== P2rx7 (P2X purinoceptor 7) in Rattus norvegicus ==

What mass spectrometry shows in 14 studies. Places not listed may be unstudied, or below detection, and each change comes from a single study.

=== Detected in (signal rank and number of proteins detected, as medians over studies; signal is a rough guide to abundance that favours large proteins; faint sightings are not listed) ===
submandibular gland — rank 1600 of 4700 (1 study)
trigeminal ganglion — rank 2100 of 4800 (1 study)
lateral septum — rank 1900 of 3800 (1 study)
hippocampus — rank 3100 of 8000 (3 studies, 2600 to 4300)
frontal cortex — rank 2700 of 5800 (2 studies, 1600 to 3800)
glomerulus — rank 2900 of 6200 (1 study)
cerebellar white matter — rank 2600 of 4900 (1 study)
spinal cord — rank 3100 of 5500 (4 studies, 1500 to 3700)

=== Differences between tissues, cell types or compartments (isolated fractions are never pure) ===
tubules vs glomeruli, after ex vivo perifusion, in Rattus norvegicus: 22× lower (n=3)